## Hmgb2, High mobility group protein B2, Rattus norvegicus

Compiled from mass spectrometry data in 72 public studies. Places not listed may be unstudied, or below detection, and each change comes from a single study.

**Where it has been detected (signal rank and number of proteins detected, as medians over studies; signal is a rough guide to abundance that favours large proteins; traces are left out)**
thymus	#11 of 3800 (1 study)
spleen	#20 of 2600 (1 study)
PC12 cells	#75 of 3600 (3 studies, 51 to 150)
cultured neuronal cells	#120 of 6300 (1 study)
heart primordium	#140 of 7200 (1 study)
primitive heart tube	#220 of 7100 (1 study)
INS-1 cells	#210 of 5000 (1 study)
lung	#270 of 6400 (2 studies, 200 to 340)
glomerulus	#270 of 6200 (1 study)
testis	#220 of 2900 (3 studies, 120 to 270)
astrocytes	#420 of 3700 (1 study)
RCS cells	#430 of 3400 (1 study)
kidney tubules	#590 of 5900 (1 study)
retina	#190 of 520 (2 studies, 170 to 220)
colon	#370 of 1800 (1 study)
skin	#270 of 780 (1 study)
INS-1E cells	#790 of 6300 (2 studies, 290 to 1300)
ovary	#520 of 2400 (1 study)
periodontal ligament	#290 of 600 (1 study)
atrial cardiomyocytes	#880 of 4400 (1 study)
ependymal cells	#460 of 1100 (1 study)
skeletal muscle	#580 of 1700 (1 study)
bronchoalveolar lavage fluid	#480 of 1100 (1 study)
heart	#950 of 4000 (9 studies, middle half 520 to 1500)
submandibular gland	#1100 of 4700 (1 study)
blood	#600 of 1400 (1 study)
cardiomyocytes	#1000 of 3000 (3 studies, 560 to 1400)
bone marrow mesenchymal stromal cells	#1700 of 7300 (1 study)
left ventricle	#1500 of 5400 (1 study)
right ventricle	#1500 of 5300 (1 study)
right atrium	#1700 of 5700 (1 study)
NR8383 cells	#1800 of 6000 (1 study)
cardiomyocyte-neuron co-culture	#1100 of 2500 (1 study)
heart ventricle	#1100 of 2100 (1 study)
INS-1 832/13 cells	#1400 of 3200 (1 study)
left atrium	#1900 of 5600 (1 study)
neurointermediate lobe of pituitary	#2200 of 7400 (2 studies, 1200 to 3100)
brain	#1500 of 3400 (4 studies, 1300 to 3300)
cerebellum molecular layer	#1900 of 5100 (1 study)
heart left ventricle	#1500 of 3400 (3 studies, 1200 to 1700)
liver	#1600 of 3400 (8 studies, middle half 970 to 2200)
kidney	#1500 of 2900 (5 studies, 620 to 1900)
oligodendrocyte precursor cells	#1600 of 3400 (1 study)
cerebellar white matter	#2100 of 4900 (1 study)
spermatids	#2100 of 4200 (1 study)
cortical neurons	#2300 of 4700 (1 study)
spinal cord	#2600 of 5500 (4 studies, 1700 to 3600)
trigeminal ganglion	#2400 of 4800 (1 study)
Sertoli cells	#2400 of 4400 (1 study)
spermatocytes	#2400 of 4300 (1 study)
frontal cortex	#3100 of 4800 (1 study)
hippocampus	#4500 of 8000 (3 studies, 2800 to 4600)

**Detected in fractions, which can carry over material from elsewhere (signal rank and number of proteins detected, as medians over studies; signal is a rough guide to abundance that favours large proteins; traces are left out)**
PC12 cells, culture medium	#63 of 1900 (1 study)
INS-1E cells, cytoplasm	#140 of 6800 (1 study)
cultured neuronal cells, culture medium	#120 of 2900 (1 study)
INS-1E cells, membranes	#950 of 9300 (1 study)
L6 myoblasts, membranes	#1300 of 6200 (1 study)

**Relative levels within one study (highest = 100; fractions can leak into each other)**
spleen 100, testis 28, lung 21, heart 12, down to brain 2
tumor cell spheroids 100, microvascular fragment spheroids 49, angiotumoroids 45
fractions of INS-1E cells: cytoplasm 100, whole 39, membranes 11, nucleus 2

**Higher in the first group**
hypoxia-ischemia with placebo vs sham surgery, in right brain hemisphere of postnatal day 7 Wistar rat pups: 1.9x (n=12)
NHE6 knockout vs wild type, in hippocampus of young (1.5-month-old) male rats: 1.6x (n=7)
Torin1 vs untreated, wild type, in rat RCS chondrosarcoma cells: 1.7x (n=4)

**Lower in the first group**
angiotumoroid (tumor cells plus microvascular fragments) vs tumor cell spheroid, in angiotumoroids of primary rat breast tumor cells co-cultured with adipose-derived microvascular fragments in low-attachment culture vs spheroids of primary rat breast tumor cells grown in low-attachment culture: 2.1x (n=4)
Rbm20 knockout vs wild type, in ventricular heart tissue of 3-week-old rats: 1.5x (n=8)
3 days of differentiation vs undifferentiated myoblasts, in membrane-enriched fraction of rat L6 myoblast cell line differentiated into myotubes: 1.6x (n=3)
7-day myotubes vs undifferentiated myoblasts, in membrane-enriched fraction of rat L6 myoblast cell line differentiated into myotubes: 1.8x (n=3)
bronchopulmonary dysplasia model with vehicle vs sham, in lungs of neonatal rats: quantified only in Sham (n=6)
6 days of differentiation vs undifferentiated, in primary oligodendrocyte precursor cells from neonatal rat cortex, differentiated in culture: 3.1x (n=2)
ATG5 knockout vs wild type, in rat PC12 cells (total cell lysate): 1.6x (n=3)

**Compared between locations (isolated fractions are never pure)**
cardiac fibroblasts vs cardiomyocytes, in Rattus norvegicus: 2.9x lower (n=3)
cytoplasm vs total lysate, in Rattus norvegicus INS-1E cells: 2x higher (n=3)
membrane fraction vs total lysate, in Rattus norvegicus INS-1E cells: 4.3x lower (n=3)
nucleus vs total lysate, in Rattus norvegicus INS-1E cells: 21x lower (n=3)
kidney vs lung, in Rattus norvegicus: 2.4x lower (n=8, technical repeats)
tubules vs glomeruli, after ex vivo perifusion, in Rattus norvegicus: 2.2x lower (n=3)
left atrium vs left ventricle, in heart tissue of rats: 1.5x lower (n=3)
liver vs brain, in Rattus norvegicus: 3.1x higher (n=8, technical repeats)
testis vs liver, both fresh frozen, in Rattus norvegicus: 13x higher (n=4)
testis vs liver, in Rattus norvegicus: 5.7x higher (n=3)